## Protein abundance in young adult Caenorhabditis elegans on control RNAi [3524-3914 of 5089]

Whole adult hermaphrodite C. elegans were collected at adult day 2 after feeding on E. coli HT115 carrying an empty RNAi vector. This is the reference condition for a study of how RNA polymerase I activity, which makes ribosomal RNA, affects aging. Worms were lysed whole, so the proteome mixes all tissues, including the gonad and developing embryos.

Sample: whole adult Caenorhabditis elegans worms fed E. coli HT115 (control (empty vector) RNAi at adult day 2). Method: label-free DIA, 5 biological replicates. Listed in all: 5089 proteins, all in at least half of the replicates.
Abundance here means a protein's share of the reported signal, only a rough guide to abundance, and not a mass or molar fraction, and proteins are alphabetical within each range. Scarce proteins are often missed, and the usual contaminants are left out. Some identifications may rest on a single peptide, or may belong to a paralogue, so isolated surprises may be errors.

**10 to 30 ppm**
- aak-1 – 5'-AMP-activated protein kinase catalytic subunit alpha-1 [P45894]
- aakb-1 – AMP-Activated Kinase Beta subunit [Q9XUY2]
- abi-1 – ABl Interactor homolog [Q10929]
- acbp-5 – Acyl-Coenzyme A Binding Protein [Q9XVJ0]
- acl-5 – ACyLtransferase-like [Q1ZXU8]
- acox-1.4 – Acyl-coenzyme A oxidase acox-1.4 [O62139]
- acp-7 – ACid Phosphatase family [Q9GUF1]
- adr-2 – Double-stranded RNA-specific adenosine deaminase adr-2 [Q22618]
- agef-1 – Arf-1 Guanine nucleotide Exchange Factor homolog [G5EFH7]
- air-2 – Aurora/IPL1-related protein kinase 2 [O01427]
- aka-1 – A Kinase Anchor protein [H2KZI9]
- algn-1 – Asparagine Linked Glycosylation (ALG) homolog, Nematode [Q22797]
- algn-13 – Asparagine Linked Glycosylation (ALG) homolog, Nematode [P92012]
- algn-14 – Asparagine Linked Glycosylation (ALG) homolog, Nematode [U4PE03]
- algn-9 – Alpha-1,2-mannosyltransferase algn-9 [P54002]
- aman-1 – Alpha-mannosidase [Q20829]
- anat-1 – AANAT (Arylalkylamine N-AcetylTransferase) homolog [G5EDH7]
- arrd-11 – ARRestin Domain protein [O17981]
- arrd-7 – ARRestin Domain protein [Q9XXI4]
- asah-1 – Acid ceramidase [O45686]
- asah-2 – Probable acid ceramidase [Q09551]
- B0035.15 – Uncharacterized protein B0035.15 [Q17439]
- B0336.3 – C3H1-type domain-containing protein [Q10954]
- B0403.3 – Uncharacterized protein B0403.3 [Q11077]
- B0464.6 – Uncharacterized protein B0464.6 [Q03564]
- blos-1 – Biogenesis of lysosome-related organelles complex 1 subunit 1 [Q22616]
- bmk-1 – Kinesin-like protein [G5ECF4]
- C01G8.1 – Uncharacterized protein [H2KYD5]
- C07D10.5 – PAP-associated domain-containing protein [Q17780]
- C08F8.3 – Uncharacterized protein [Q17829]
- C10B5.3 – Uncharacterized protein [O16319]
- C14B1.3 – F-box domain-containing protein [Q17962]
- C14F11.6 – dTDP-4-dehydrorhamnose 3,5-epimerase [Q17993]
- C15H9.4 – Transmembrane and coiled-coil domains protein 2 [Q18025]
- C16D9.4 – Alpha-1,6-mannosyl-glycoprotein 2-beta-N-acetylglucosaminyltransferase [Q22898]
- C18E3.5 – WD_REPEATS_REGION domain-containing protein [O02097]
- C18F10.7 – Ankyrin repeat domain-containing protein [Q18099]
- C18H9.6 – Uncharacterized protein C18H9.6 [Q09238]
- C23G10.7 – Probable tRNA (uracil-O(2)-)-methyltransferase [Q45EK7]
- C23G10.8 – NADAR domain-containing protein [Q9GYR5]
- C23H3.3 – K Homology domain-containing protein [A9Z1L6]
- C26G2.2 – Uncharacterized protein [Q9U3P1]
- C27F2.9 – JmjC domain-containing protein [Q95QU1]
- C34E10.10 – rRNA-processing protein UTP23 homolog [Q95QS4]
- C34H4.2 – CUB_2 domain-containing protein [O45143]
- C37H5.5 – Nucleolar complex protein 3 homolog [P91136]
- C47B2.9 – RNA-binding S4 domain-containing protein [Q9U3L4]
- C50D2.9 – [acyl-carrier-protein] S-malonyltransferase [Q8ITY6]
- C50F4.1 – CHK kinase-like domain-containing protein [Q18739]
- C51E3.9 – Methyltransf_11 domain-containing protein [G3MU39]
- C52G5.2 – THAP4-like heme-binding beta-barrel domain-containing protein [Q18793]
- C55A6.4 – DeHydrogenases, Short chain [P90779]
- C55A6.7 – DeHydrogenases, Short chain [P90781]
- cab-1 – Protein cab-1 [Q93249]
- cacn-1 – Splicing factor Cactin [G5EG14]
- calu-2 – CALUmenin (Calcium-binding protein) homolog [Q9TYS8]
- cdc-26 – Anaphase-promoting complex subunit CDC26 [G4RT11]
- cdc-73 – Cell division cycle protein 73 [Q9N5U5]
- cec-3 – Chromo domain-containing protein cec-3 [P45968]
- ced-2 – Cell death abnormality protein 2 [Q9NHC3]
- CELE_D1043.1 – Integrator complex subunit 7 [G5EDW9]
- CELE_D1054.3 – SGS domain-containing protein [Q18949]
- CELE_D1086.12 – DUF19 domain-containing protein [B5U8P0]
- CELE_F12F6.1 – BEN domain-containing protein [G5EE62]
- CELE_F13B9.1 – Protein transport protein sec16 [H2KZQ8]
- CELE_F15B9.10 – TPM domain-containing protein [A5Z2T9]
- CELE_F15E6.6 – Xanthine dehydrogenase [O61198]
- CELE_F19F10.3 – DUF4440 domain-containing protein [O01516]
- CELE_F19F10.9 – SNU (Yeast Small NUclear ribonucleoprotein associated) homolog [O01524]
- CELE_F20A1.1 – Secreted protein [Q19615]
- CELE_F21F3.6 – DUF4149 domain-containing protein [P91269]
- CELE_F22D6.2 – AN1-type domain-containing protein [Q19723]
- CELE_F22G12.4 – ANK_REP_REGION domain-containing protein [O45398]
- CELE_F27C1.6 – Small-subunit processome [P91280]
- CELE_F31D4.2 – Sugar phosphate phosphatase [O45417]
- CELE_F32A5.8 – DeHydrogenases, Short chain [Q95QH4]
- CELE_F32H5.1 – Peptidase C1A papain C-terminal domain-containing protein [P91991]
- CELE_F33A8.4 – CTCHY-type domain-containing protein [O62214]
- CELE_F33C8.4 – KIF-binding protein [Q17680]
- CELE_F35B12.9 – Uncharacterized protein [Q8I4J8]
- CELE_F35F10.5 – DUF19 domain-containing protein [Q9GYU3]
- CELE_F38E9.1 – PLCXc domain-containing protein [Q20177]
- CELE_F41B4.1 – ZM domain-containing protein [Q966J6]
- CELE_F41E6.5 – FMN hydroxy acid dehydrogenase domain-containing protein [B1GRK5]
- CELE_F52G2.3 – RSD-2 N-terminal domain-containing protein [O62256]
- CELE_F53C11.1 – CUB_2 domain-containing protein [N1NTJ1]
- CELE_F53H1.4 – PHD-type domain-containing protein [O45075]
- CELE_F54D11.4 – Uncharacterized protein [J3K004]
- CELE_F55G11.8 – CUB-like domain-containing protein [Q9XUD6]
- CELE_F56B3.4 – RNA polymerase II-associated protein 1 N-terminal domain-containing protein [C3JXE2]
- CELE_F56C9.10 – BCAS3 WD40 domain-containing protein [H2KY88]
- CELE_F56C9.3 – Cation efflux protein cytoplasmic domain-containing protein [Q20864]
- CELE_F56D5.6 – Dentin sialophosphoprotein-like [I2HAJ8]
- CELE_F58B3.6 – Interferon-related developmental regulator N-terminal domain-containing protein [Q20965]
- CELE_F58G11.3 – HTH OST-type domain-containing protein [P90898]
- CELE_F59A6.5 – Phorbol-ester/DAG-type domain-containing protein [Q21025]
- CELE_K02B12.7 – ADP-ribosylation factor GTPase-activating protein 1 [P90904]
- CELE_K02B7.3 – Phage protein [A5Z2W7]
- CELE_K02F6.7 – Tudor domain-containing protein [O16628]
- CELE_K03B4.1 – Seryl-tRNA synthetase [Q21174]
- CELE_K07A12.1 – Nulp1-pending protein [P90919]
- CELE_K08C7.6 – GLPGLI family protein [G5EBP0]
- CELE_K09A9.6 – Aspartyl/asparaginy/proline hydroxylase domain-containing protein [A8WHT8]
- CELE_K09H9.5 – T20D4.11-like domain-containing protein [Q8IA63]
- CELE_K12H6.6 – TLC domain-containing protein [Q9N5G9]
- CELE_M01B12.4 – Ensconsin [H2KZB7]
- CELE_M01G12.9 – Decapping nuclease [O62317]
- CELE_M28.10 – Flo11 domain-containing protein [Q8I116]
- CELE_R02F2.7 – Myb-binding protein 1A-like protein [Q21649]
- CELE_R08B4.3 – Protein yippee-like [Q9XVW5]
- CELE_R08E3.2 – Uncharacterized protein [Q21849]
- CELE_R10E4.1 – BTB domain-containing protein [Q21899]
- CELE_R10H10.6 – riboflavin kinase [Q21918]
- CELE_R119.2 – Aminopeptidase P N-terminal domain-containing protein [O61710]
- CELE_R11H6.5 – DZF domain-containing protein [O62349]
- CELE_T01D3.6 – IgGFc-binding protein-like [G5EDT4]
- CELE_T03G11.6 – DREV methyltransferase [Q22123]
- CELE_T04C9.1 – Rho GTPase-activating protein 26 [H2KZV6]
- CELE_T04F3.4 – EF-hand domain-containing protein [Q22159]
- CELE_T05C3.6 – PLD phosphodiesterase domain-containing protein [H2KZ05]
- CELE_T09B4.2 – Torsin-1B [O02163]
- CELE_T09F3.2 – Carrier protein (C2) [G5EEG6]
- CELE_T19B10.8 – GPI inositol-deacylase [Q22561]
- CELE_T19D12.10 – Major facilitator superfamily (MFS) profile domain-containing protein [O76838]
- CELE_T20B3.1 – Choline/carnitine acyltransferase domain-containing protein [Q9XUN8]
- CELE_T21B10.4 – Uncharacterized protein [Q22625]
- CELE_T21B6.3 – Apple domain-containing protein [Q22631]
- CELE_T27D12.1 – Major facilitator superfamily (MFS) profile domain-containing protein [D1MN75]
- CELE_T28A11.2 – T20D4.11-like domain-containing protein [A5HU97]
- CELE_W02B12.1 – Lipase_GDSL domain-containing protein [Q23119]
- CELE_W04E12.7 – Nucleoside-diphosphate kinase [G5EE34]
- CELE_W05B5.1 – Uncharacterized protein [F5GUG6]
- CELE_W07G4.3 – Protein kinase domain-containing protein [Q23215]
- CELE_W09G3.7 – Williams-Beuren syndrome chromosomal region 16 protein [G5EEZ1]
- CELE_Y105E8A.11 – BolA-like protein 3 [Q9NEY7]
- CELE_Y105E8A.2 – Endoplasmic reticulum lectin 1 [Q9NF22]
- CELE_Y105E8A.8 – WD_REPEATS_REGION domain-containing protein [Q8WQB4]
- CELE_Y106G6H.1 – Saposin B-type domain-containing protein [Q9U301]
- CELE_Y17G7B.3 – hydroxyacylglutathione hydrolase [Q9XXJ1]
- CELE_Y38C1AA.1 – Phospholipid/glycerol acyltransferase domain-containing protein [H2KZW7]
- CELE_Y39A1A.22 – Xenotropic and polytropic retrovirus receptor 1 homolog [Q9XX10]
- CELE_Y41C4A.9 – Digestive organ expansion factor homolog [Q9U2I4]
- CELE_Y41E3.7 – Golgi resident protein GCP60 [A0A078BQL1]
- CELE_Y43C5A.2 – Fibrinogen C-terminal domain-containing protein [Q9XXE9]
- CELE_Y48A5A.3 – Ubiquinol-cytochrome-c reductase complex assembly factor 2 [G4SP89]
- CELE_Y48C3A.14 – DNA topoisomerase [H1UBJ9]
- CELE_Y48G8AL.15 – nucleoside-diphosphate kinase [Q7KX00]
- CELE_Y49E10.18 – Fungal lipase-type domain-containing protein [Q9XTU3]
- CELE_Y50D7A.10 – ADF-H domain-containing protein [Q8IAA5]
- CELE_Y50D7A.3 – phosphorylase kinase [Q9N3L4]
- CELE_Y51A2D.7 – Integrator complex subunit 5 [Q9U267]
- CELE_Y51H7C.7 – Nuclear nucleic acid-binding protein C1D [Q9N3J4]
- CELE_Y54E5A.6 – DRBM domain-containing protein [Q9XWJ9]
- CELE_Y54G11A.17 – L51_S25_CI-B8 domain-containing protein [C0Z3L6]
- CELE_Y57G11C.43 – Protein KTI12 homolog [Q7YTI4]
- CELE_Y62E10A.6 – NADPH:adrenodoxin oxidoreductase, mitochondrial [Q9U1X0]
- CELE_Y69E1A.2 – Nematode Specific Peptide family [Q9XW38]
- CELE_Y71F9B.1 – Transmembrane protein [Q9N4G1]
- CELE_Y71H2AM.3 – E3 ubiquitin-protein ligase E3D [Q2AAC0]
- CELE_Y7A9A.1 – Gamma-glutamyltranspeptidase 1 [O18256]
- CELE_Y92H12A.4 – SOSS complex subunit A homolog [W6RQY9]
- CELE_ZC506.1 – alpha-1,2-Mannosidase [Q09641]
- CELE_ZK1010.2 – DUF155 domain-containing protein [G5EEZ0]
- CELE_ZK1128.7 – SHSP domain-containing protein [G5EF99]
- CELE_ZK563.7 – Apyrase [Q4TTB1]
- CELE_ZK858.7 – tRNA (adenine(58)-N(1))-methyltransferase non-catalytic subunit TRM6 [Q94416]
- CELE_ZK973.11 – Thioredoxin domain-containing protein [Q9N4L6]
- cerk-1 – Ceramide kinase 1 [Q9TZI1]
- cfim-2 – Cleavage Factor IM (CFIm) homolog [C1P629]
- cgt-3 – Ceramide glucosyltransferase 3 [Q21054]
- chat-1 – CDC50 family protein chat-1 [H2L0H3]
- chk-1 – Serine/threonine-protein kinase chk-1 [Q9N3Z3]
- chpf-2 – Calcineurin-like EF-Hand Protein Family member [O16343]
- cisd-3.1 – CDGSH Iron Sulfur Domain protein homolog [Q9U3A1]
- cks-1 – Cyclin-dependent kinases regulatory subunit [Q17868]
- clec-84 – C-type LECtin [Q8WTL2]
- clk-1 – NADPH-dependent 3-demethoxyubiquinone 3-hydroxylase, mitochondrial [P48376]
- clpf-1 – Protein clpf-1 [P52874]
- cmtr-1 – Cap-specific mRNA (nucleoside-2'-O-)-methyltransferase 1 [Q9NAA5]
- cnc-8 – CaeNaCin (Caenorhabditis bacteriocin) [Q9XVW3]
- cnp-2 – Calcineurin-interacting protein 2 [Q9U2D6]
- cogc-4 – Conserved oligomeric Golgi complex subunit 4 [Q95XZ0]
- cogc-8 – Conserved oligomeric Golgi complex subunit 8 [O44502]
- comt-5 – Catechol-O-MethylTransferase family [Q8WTM3]
- cox-15 – Cytochrome OXidase assembly protein [Q22251]
- cpg-2 – Chondroitin proteoglycan-2 [P41996]
- cpg-3 – Chondroitin proteoglycan 3 [Q21771]
- cpna-3 – CoPiNe domain protein, Atypical [Q17559]
- cpr-1 – Gut-specific cysteine proteinase [P25807]
- cpt-5 – Carnitine Palmitoyl Transferase [G5EG54]
- cpx-1 – Putative complexin-1 [Q9GUM7]
- crn-3 – Exosome complex component 10 homolog [G5EBX6]
- ctc-1 – Cytochrome c oxidase subunit 1 [P24893]
- cup-4 – Acetylcholine receptor-like protein cup-4 [P34271]
- cyc-2.2 – Probable cytochrome c 2.2 [Q23240]
- cyh-1 – CYclin H [Q9N4U0]
- cyn-16 – CYclophyliN [Q9XXI7]
- cyn-4 – Peptidyl-prolyl cis-trans isomerase 4 [P52012]
- cyp-14a5 – CYtochrome P450 family [Q27531]
- cyp-34a8 – CYtochrome P450 family [O44658]
- cyp-37a1 – CYtochrome P450 family [Q9XVA6]
- daf-18 – Phosphatidylinositol 3,4,5-trisphosphate 3-phosphatase and dual-specificity protein phosphatase daf-18 [G5EE01]
- daf-25 – Dauer abnormal formation protein 25 [Q9N3Q8]
- dhps-1 – Deoxyhypusine synthase [Q9XXJ0]
- dlg-1 – Disks large homolog 1 [G5ECY0]
- dnc-5 – DyNactin Complex component [Q9N4I1]
- dnj-1 – DnaJ homolog subfamily B member 1 [Q17438]
- dnj-10 – DnaJ homolog dnj-10 [Q8TA83]
- dph-2 – 2-(3-amino-3-carboxypropyl)histidine synthase subunit 2 [Q09454]
- dpl-1 – Transcription factor dpl-1 [Q22703]
- dpy-31 – Zinc metalloproteinase dpy-31 [P98060]
- drd-10 – Dietary restriction down regulated [Q18400]
- drd-5 – Dietary restriction down regulated [Q20840]
- drh-1 – Dicer Related Helicase [G5EDI8]
- EEED8.3 – Uncharacterized protein EEED8.3 [Q09294]
- efk-1 – Eukaryotic elongation factor 2 kinase [O01991]
- ehbp-1 – EH (Eps-15-homology) domain Binding Protein family [G5ECW3]
- ehs-1 – Eps15 (Endocytosis protein) Homologous Sequence [Q9BIF4]
- ekl-1 – Tudor domain-containing protein [Q19731]
- ekl-4 – DNA methyltransferase 1-associated protein 1 [A8XQE0]
- emb-30 – Abnormal embryogenesis protein 30 [P34441]
- erl-1 – Erlin [A3QMC6]
- F25B5.3 – Putative cytosolic 5'-nucleotidase 3 [Q09315]
- F25G6.8 – Signal recognition particle 14 kDa protein [O16927]
- F45G2.10 – MIP18 family protein F45G2.10 [O62252]
- fbxa-101 – F-box A protein [G5EDX9]
- fmo-1 – Dimethylaniline monooxygenase [G5EDP6]
- frg-1 – Protein FRG1 homolog [O18282]
- gad-1 – Gastrulation defective protein 1 [O16519]
- gana-1 – GAlactosidase/N-Acetylgalactosaminidase [Q21801]
- glo-1 – Gut granule LOss [G5EBF0]
- glo-4 – X-linked retinitis pigmentosa GTPase regulator homolog [Q5DX34]
- gly-3 – Polypeptide N-acetylgalactosaminyltransferase 3 [P34678]
- grd-10 – GRounDhog (Hedgehog-like family) [O44471]
- grk-2 – G protein-coupled receptor kinase 2 [Q09639]
- gsp-3/gsp-4 – Serine/threonine-protein phosphatase PP1-gamma [O02658]
- gst-12 – Glutathione S-Transferase [Q93695]
- gsto-3 – Glutathione S-Transferase, Omega class [O17234]
- herc-1 – HECT and RCC domain E3 ubiquitin ligase [Q9BL11]
- his-40 – Histone H3 [K7ZUH9]
- hpo-12 – Mitochondrial thiamine pyrophosphate carrier [A3QMB9]
- htp-2 – Him-Three Paralog [Q95XC8]
- hum-4 – Heavy chain, Unconventional Myosin [Q20456]
- iars-2 – Isoleucyl Amino-acyl tRNA Synthetase [E2JL04]
- immp-1 – Inner Mitochondrial Membrane Protease [Q9XVD2]
- itsn-1 – ITSN (Intersectin) family [Q9U2T9]
- K10D2.5 – Uncharacterized protein K10D2.5 [Q09411]
- knl-3 – Kinetochore NuLl [O76406]
- let-355 – RNA helicase [O01598]
- let-502 – Rho-associated protein kinase let-502 [P92199]
- let-858 – Pre-mRNA-splicing factor CWC22 homolog [Q17336]
- lgc-34 – Ligand-Gated ion Channel [O17274]
- lgg-2 – Protein lgg-2 [Q23536]
- lin-23 – F-box/WD repeat-containing protein lin-23 [Q09990]
- lin-35 – Retinoblastoma-like protein homolog lin-35 [G5EDT1]
- lnkn-1 – Protein linkin [P30639]
- lsy-27 – Zinc finger protein lsy-27 [O45526]
- M142.8 – Protein-lysine N-methyltransferase M142.8 [Q5WRN3]
- marc-3 – E3 ubiquitin-protein ligase marc-3 [Q93227]
- mdt-20 – Mediator of RNA polymerase II transcription subunit 20 [Q9N5A1]
- mel-11 – cGMP-dependent protein kinase interacting domain-containing protein [G5ECD7]
- mel-28 – Protein mel-28 [Q18508]
- met-2 – Histone-lysine N-methyltransferase met-2 [P34544]
- mig-22 – Chondroitin sulfate synthase mig-22 [P45895]
- mix-1 – Mitotic chromosome and X-chromosome-associated protein mix-1 [Q09591]
- mlt-3 – SAM domain-containing protein [Q9U2L2]
- mob-4 – MOB-like protein phocein [P34349]
- mon-2 – Monensin-resistant homolog 2 [Q19338]
- mrpl-2 – Mitochondrial Ribosomal Protein, Large [O45110]
- mrpl-20 – Mitochondrial Ribosomal Protein, Large [Q9NAG2]
- mrpl-39 – Mitochondrial Ribosomal Protein, Large [Q4W5T0]
- mrpl-53 – Mitochondrial Ribosomal Protein, Large [Q7YX52]
- mrps-16 – Small ribosomal subunit protein bS16m [Q10129]
- mua-3 – Transmembrane cell adhesion receptor mua-3 [P34576]
- mut-16 – MUTator [Q9U3S5]
- mutd-1 – Biogenesis of lysosome-related organelles complex 1 subunit 5 [Q18446]
- nemp-1 – Nuclear envelope integral membrane protein [Q19293]
- nhl-2 – NHL (Ring finger b-box coiled coil) domain containing [Q19818]
- nhx-4 – Sodium/hydrogen exchanger [G5ECB7]
- nlp-20 – Neuropeptide-Like Protein [Q94233]
- nos-3 – NanOS related [O18218]
- nrd-1 – NRD (Yeast Nuclear pre-mRNA Down-regulation) homolog [O01864]
- numr-2 – NUclear localized Metal Responsive [Q19209]
- obr-3 – Oxysterol Binding protein (OSBP) Related [G5EC19]
- ooc-5 – Torsin-like protein [Q95NU5]
- orc-5 – ORC (Origin Recognition Complex) subunit [Q23249]
- pad-1 – Protein pad-1 [Q9XW10]
- par-4 – Serine/threonine-protein kinase par-4 [Q9GN62]
- parp-1 – Poly [ADP-ribose] polymerase 1 [Q9N4H4]
- pbo-4 – Na(+)/H(+) exchanger protein 7 [G5EBK1]
- pcp-4 – Prolyl Carboxy Peptidase like [Q9GRV9]
- pdp-1 – Pyruvate Dehydrogenase Phosphatase homolog [Q9N4M0]
- pes-2.1 – Patterned Expression Site [G5ECQ5]
- pfs-2 – pre-mRNA 3' end processing protein pfs-2 [U4PCM1]
- pgp-1 – Multidrug resistance protein pgp-1 [P34712]
- pgp-8 – P-GlycoProtein related [G5EG03]
- pho-14 – Intestinal acid PHOsphatase [O17373]
- pnc-1 – Pyrazinamidase and NiCotinamidase [A7WK39]
- png-1 – Peptide-N(4)-(N-acetyl-beta-glucosaminyl)asparagine amidase [Q9TW67]
- pnk-4 – PaNtothenate Kinase [Q18580]
- pole-2 – Probable DNA polymerase epsilon subunit 2 [Q19196]
- ppw-2 – Piwi-like protein [Q9N585]
- pqn-39 – Prion-like-(Q/N-rich)-domain-bearing protein [Q20576]
- pqn-80 – Prion-like-(Q/N-rich)-domain-bearing protein [A0A0K3ARW1]
- prmt-7 – Protein arginine N-methyltransferase 7 [Q9XW42]
- prp-38 – Yeast PRP (Splicing factor) related [Q18942]
- prx-3 – PeRoXisome assembly factor [Q18028]
- psf-1 – Probable DNA replication complex GINS protein PSF1 [Q22019]
- ptp-2 – Tyrosine-protein phosphatase non-receptor type ptp-2 [G5EC24]
- pxn-1 – Peroxidasin homolog pxn-1 [Q1ENI8]
- R144.6 – Transmembrane protein 144 homolog [Q10000]
- rab-3 – Ras-related protein Rab-3 [Q94986]
- rba-1 – Probable histone-binding protein rba-1 [P90917]
- rfc-1 – RFC (DNA replication factor) family [Q18841]
- rtcb-1 – RNA-splicing ligase RtcB homolog [P90838]
- sap-49 – Splicing factor 3B subunit 4 [Q09442]
- scc-1 – Sister chromatid cohesion protein 1 [Q19325]
- sdz-24 – SKN-1 Dependent Zygotic transcript [O16689]
- sec-8 – Exocyst complex component 4 [Q9XWS2]
- sel-13 – Suppressor/Enhancer of Lin-12 [Q22139]
- set-18 – Histone-lysine N-methyltransferase set-18 [Q8I4F7]
- sid-2 – Systemic RNA interference defective protein 2 [G5EEV9]
- skat-1 – Probable amino acid transporter skat-1 [P34479]
- skr-13 – Skp1-related protein [G5EEX4]
- sluh-7 – Pre-mRNA-splicing factor SLU7 [Q21278]
- smc-4 – Structural maintenance of chromosomes protein 4 [Q20060]
- smc-5 – Structural maintenance of chromosomes protein 5 [Q18237]
- sna-1 – Small Nuclear RNA (SnRNA) Associated protein [O45149]
- snb-2 – SyNaptoBrevin related [Q19767]
- spas-1 – Spastin homolog [Q8MNV0]
- spot-1 – Putative methyltransferase spot-1 [Q10950]
- src-1 – Tyrosine protein-kinase src-1 [G5EE56]
- ssp-35 – Sperm Specific family, class P [Q20815]
- ssp-37 – Sperm Specific family, class P [Q9XVH1]
- suf-1 – SUppressor-of-Forked (Drosophila) homolog [Q19866]
- sun-1 – Sun domain-containing protein 1 [Q20924]
- sur-7 – SUppressor of activated let-60 Ras [Q19096]
- sut-2 – Zinc finger CCCH domain-containing protein 14 [Q95XU6]
- syp-2 – Biogenesis of lysosome-related organelles complex 1 subunit 1 [O76388]
- T01G9.2 – PHAF1 protein T01G9.2 [P34692]
- T19C3.4 – Uncharacterized protein T19C3.4 [Q10010]
- T19C3.5 – Uncharacterized protein T19C3.5 [Q10011]
- tag-124 – Probable tRNA pseudouridine synthase tag-124 [Q09524]
- tag-267 – Major sperm protein [Q23205]
- tag-280 – Transmembrane protein [Q9U3J2]
- tag-296 – Uncharacterized protein [A7DT41]
- tag-321 – Transmembrane protein 65 [Q95QS6]
- tbb-6 – TuBulin, Beta [G5EF01]
- tbcc-1 – TuBulin folding Cofactor C homolog [Q3V5J2]
- test-1 – Vertebrate proteoglycan TESTican homolog [O44466]
- tgt-1 – Queuine tRNA-ribosyltransferase catalytic subunit [Q23623]
- top-1 – DNA topoisomerase 1 [O17966]
- tra-3 – Calpain-5 [Q22036]
- trcs-2 – TRansport of membrane to Cell Surface [Q22047]
- trd-1 – Tetratricopeptide repeat-containing protein trd-1 [P41842]
- tre-3 – Trehalase [F5GUD3]
- trpp-8 – Trafficking protein particle complex subunit 8 [Q9BI63]
- trxr-1 – Thioredoxin reductase 1 [Q17745]
- ttb-1 – Transcription initiation factor IIB [O16991]
- ttll-5 – Tubulin polyglutamylase ttll-5 [E9P886]
- ttr-20 – TransThyretin-Related family domain [Q20089]
- ttr-33 – Transthyretin-like protein 33 [Q8I7H9]
- tufm-2 – Mitochondrial elongation factor Tu homologue [G5EDF5]
- ubc-16 – Ubiquitin-conjugating enzyme E2 W [Q9XWF6]
- ubr-1 – E3 ubiquitin-protein ligase ubr-1 [P91133]
- uda-1 – Nucleoside-diphosphatase uda-1 [Q9XU84]
- ugt-1 – UDP-GlucuronosylTransferase [Q17403]
- ugt-19 – UDP-GlucuronosylTransferase [Q9TYY5]
- ugt-21 – UDP-glucuronosyltransferase [Q18361]
- ugt-39 – UDP-GlucuronosylTransferase [H2KZP8]
- ugt-50 – Putative UDP-glucuronosyltransferase ugt-50 [Q22295]
- ule-4 – UPF0375 protein ule-4 [O62053]
- ulp-2 – Ubiquitin-like protease 2 [Q23238]
- unc-11 – Phosphatidylinositol-binding clathrin assembly protein unc-11 [Q9XZI6]
- unc-37 – Transcription factor unc-37 [O02482]
- vps-45 – Related to yeast Vacuolar Protein Sorting factor [H2KYN0]
- wdr-46 – WD repeat-containing protein 46 [Q19873]
- wve-1 – WAVE (Actin cytoskeleton modulator) homolog [Q9XVK6]
- wwp-1 – E3 ubiquitin-protein ligase wwp-1 [Q9N2Z7]
- xpc-1 – XPC (Xeroderma Pigmentosum group C) DNA repair gene homolog [Q9N4C3]
- xpd-1 – XPD (Xeroderma Pigmentosum complementation group D) related [Q9N3L2]
- Y106G6E.4 – Probable 5-formyltetrahydrofolate cyclo-ligase [Q9XWE6]
- Y45F10C.2/C08F11.12 – UPF0375 protein Y45F10C.2 [O45941]
- Y54E10A.11 – E3 ubiquitin-protein ligase listerin [Q65XX2]
- Y57A10A.29 – Succinate dehydrogenase assembly factor 2, mitochondrial [Q9NA72]
- Y97E10AL.3 – N-alpha-acetyltransferase 20 [Q965S3]
- Y97E10AR.6 – BSD domain-containing protein [Q965R9]
- zhit-3 – Zinc finger, HIT-type [Q23644]
- ZK669.3 – GILT-like protein ZK669.3 [Q23570]
- ZK688.5 – Uncharacterized protein ZK688.5 [P34675]
- ZK856.11 – Probable RNA-binding protein EIF1AD [Q23646]